Title: Gallus gallus PM5 (SpaA domain-containing protein)

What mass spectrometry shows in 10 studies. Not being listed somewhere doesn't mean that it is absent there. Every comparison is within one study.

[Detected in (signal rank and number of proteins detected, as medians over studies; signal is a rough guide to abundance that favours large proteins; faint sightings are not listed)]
- bursa of Fabricius (Gallus gallus with Reticuloendotheliosis virus) | no. 940 of 5600 (1 study)
- DT40 cells | no. 990 of 5100 (2 studies, 740 to 1200)
- midbrain | no. 1100 of 5800 (1 study)
- liver | no. 1400 of 5300 (1 study)
- embryonic fibroblasts | no. 1000 of 2300 (1 study)
- chondrogenic micromass culture | no. 1700 of 5900 (1 study)
- brain | no. 2300 of 6300 (1 study)

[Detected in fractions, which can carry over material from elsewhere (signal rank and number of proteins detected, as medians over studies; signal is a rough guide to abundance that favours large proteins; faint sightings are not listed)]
- pectoralis major muscle, sarcoplasmic reticulum | no. 330 of 1700 (1 study)

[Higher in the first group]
- chondrogenic micromass cultures from chicken embryonic limb bud chondroprogenitor cells; day 15 vs day 1 of chondrogenic culture: 2x (n=3)
- chondrogenic micromass cultures from chicken embryonic limb bud chondroprogenitor cells; day 6 vs day 1 of chondrogenic culture: 1.7x (n=3)

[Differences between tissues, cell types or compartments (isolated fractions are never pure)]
- Gallus gallus embryo cells; migrasomes (collagen) vs cell body: 3.7x higher (n=3)
- Gallus gallus embryo cells; migrasomes (trypsin) vs cell body: 2.8x higher (n=2)